**TG 20:3_38:5**

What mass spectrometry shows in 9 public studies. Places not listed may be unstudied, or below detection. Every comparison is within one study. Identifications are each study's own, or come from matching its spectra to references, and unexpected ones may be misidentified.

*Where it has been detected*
• blood plasma (Homo sapiens); 2 studies
• liver (Mus musculus); 2 studies
• MCF-7 cells (Homo sapiens); 1 study
• T-47D cells (Homo sapiens); 1 study
• A549 cells (Homo sapiens); 1 study
• T3M4 cells (Homo sapiens); 1 study
• liver tumor (Mus musculus); 1 study

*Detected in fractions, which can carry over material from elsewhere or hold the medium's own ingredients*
• SH-SY5Y cells, endolysosomes (Homo sapiens); 1 study

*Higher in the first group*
• bone marrow-derived macrophages from male C57BL/6J mice; TLR2 ligand (48 h) vs no ligand, both preloaded with acetylated LDL: 1.6× (n=4)
• bone marrow-derived macrophages from male C57BL/6J mice; TLR3 ligand (48 h) vs no ligand, both preloaded with acetylated LDL: 7.2× (n=4)
• bone marrow-derived macrophages from male C57BL/6J mice; TLR4 ligand (48 h) vs no ligand, both preloaded with acetylated LDL: 7.1× (n=4)
• bone marrow-derived macrophages from male C57BL/6J mice; TLR7 ligand (48 h) vs no ligand, both preloaded with acetylated LDL: 7.2× (n=4)
• bone marrow-derived macrophages from male C57BL/6J mice; TLR9 ligand (48 h) vs no ligand, both preloaded with acetylated LDL: 1.5× (n=4)
• liver of adult male C57BL/6N mice; high fat diet vs control diet, both PBS injected: 7.6× (n=4)
• liver of adult male mice; chronic 10% CCl4 vs olive oil control: 2× (n=6)
• hepatocellular carcinoma tumor tissue of adult male C57BL/6N mice vs liver of adult male C57BL/6N mice; tumor vs adjacent liver, high fat diet with diethylnitrosamine: 2.9× (n=4)
• human MCF-7 breast cancer cells; giredestrant (1 nM, 7 days) vs DMSO: 2.3× (n=4)
• human MCF-7 breast cancer cells; palbociclib (200 nM, 7 days) vs DMSO: 1.6× (n=4)
• human MCF-7 breast cancer cells; giredestrant plus palbociclib (7 days) vs DMSO: 10× (n=4)